# DmP29 – LD24657p in Drosophila melanogaster [Q9W0X3]

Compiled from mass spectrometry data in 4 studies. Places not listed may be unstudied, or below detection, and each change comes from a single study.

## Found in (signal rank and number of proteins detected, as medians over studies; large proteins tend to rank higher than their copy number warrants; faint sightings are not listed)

- flight muscle — no. 1300 of 2200 (1 study)
- prepupa — no. 2600 of 6900 (1 study)
- testis — no. 3000 of 5700 (1 study)

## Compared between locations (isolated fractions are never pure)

- jump muscle vs flight muscle, in Drosophila melanogaster: 2.4× lower (n=2)